Title: RHTO_07284 (Cation-transporting ATPase), Rhodotorula toruloides

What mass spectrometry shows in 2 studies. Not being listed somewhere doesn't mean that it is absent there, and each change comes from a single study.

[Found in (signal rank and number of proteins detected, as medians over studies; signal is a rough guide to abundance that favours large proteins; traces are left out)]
cultured cells — no. 1200 of 3000 (2 studies, 950 to 1500)

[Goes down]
Rhodotorula toruloides cells grown on xylose in batch bioreactors; 120 h stationary phase vs 48 h exponential phase: 2.4-fold (n=3)
Rhodotorula toruloides cells grown on xylose in batch bioreactors; 168 h late stationary phase vs 48 h exponential phase: 2-fold (n=3)